# Effect of acetate on the culture supernatant of Eggerthella lenta AB8n2 in defined medium

Eggerthella lenta is a common human gut bacterium that does not use sugars. The study found that it takes up acetate as a carbon source and catabolizes arginine to make ATP. Strain AB8n2 was grown anaerobically for 50 hours in defined EDM1 medium with 10 mM or without added acetate, and the secreted and remaining metabolites in the supernatant were compared.

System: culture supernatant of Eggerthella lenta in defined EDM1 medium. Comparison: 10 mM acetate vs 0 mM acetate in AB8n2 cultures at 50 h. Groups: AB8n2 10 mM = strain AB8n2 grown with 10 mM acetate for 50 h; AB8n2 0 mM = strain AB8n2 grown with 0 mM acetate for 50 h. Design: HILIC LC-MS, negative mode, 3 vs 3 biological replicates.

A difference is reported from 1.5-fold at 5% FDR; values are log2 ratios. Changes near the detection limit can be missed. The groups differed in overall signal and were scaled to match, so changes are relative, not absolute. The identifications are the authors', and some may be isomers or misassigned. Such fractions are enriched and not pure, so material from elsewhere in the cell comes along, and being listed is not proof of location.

Of 58 compounds compared, 16 were higher and 2 lower in “AB8n2 10 mM” than in “AB8n2 0 mM”.

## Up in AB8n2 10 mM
name	log2 fold change
Indoleacetic acid	+5.7
N-Acetylornithine	+5.5
Ornithine	+4.6
N-Acetylphenylalanine	+4.3
Orotic acid	+4.2
N-Acetyltryptophan	+3.9
2-Hydroxyglutaric acid	+3.2
Leucinic acid	+3.1
4,6-Dihydroxypyrimidine	+2.9
Glutamine	+2.9
N-Acetylleucine	+2.8
Thymidine	+2.4
Malonic acid	+2.2
Lysine	+1.6
Phenyllactic acid	+1.1
Glutamic acid	+1.0

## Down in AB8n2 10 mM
compound	log2 fold change
Pantothenic acid	-3.1
Arginine	-1.9

Without acetate the cultures look much like uninoculated medium, so the contrast largely reflects acetate-supported growth. Arginine is depleted while ornithine and N-acetylornithine accumulate, consistent with arginine breakdown. Indoleacetic acid and several N-acetylated amino acids are among the strongest increases.